**CG6459 protein (CG6459), Drosophila melanogaster**

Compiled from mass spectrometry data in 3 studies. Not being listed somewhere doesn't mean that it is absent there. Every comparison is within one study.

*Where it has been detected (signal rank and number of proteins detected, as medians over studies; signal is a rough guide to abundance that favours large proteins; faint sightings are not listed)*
- whole body — no. 320 of 3100 (1 study)
- male accessory gland — no. 600 of 1500 (1 study)
- female reproductive tract — no. 940 of 1700 (1 study)

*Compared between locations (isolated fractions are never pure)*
- jump muscle vs flight muscle, in Drosophila melanogaster: 5.2-fold lower (n=2)